## fuca1.2 Alpha-L-fucosidase in Danio rerio

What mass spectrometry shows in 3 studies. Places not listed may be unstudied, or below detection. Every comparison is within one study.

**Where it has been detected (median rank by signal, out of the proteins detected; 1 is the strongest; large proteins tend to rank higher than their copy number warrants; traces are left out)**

• larval trunk  no. 2700 of 6800 (1 study)
• liver  no. 2600 of 5200 (1 study)
• PAC2 cells  no. 3900 of 6400 (1 study)

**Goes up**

• day 28 (late stationary phase) vs day 4 (early exponential phase), in zebrafish PAC2 embryonic cell line cultured cells: 1.7× (n=3)
• day 18 (early stationary phase) vs day 7 (mid-exponential phase), in zebrafish PAC2 embryonic cell line cultured cells: 1.8× (n=3)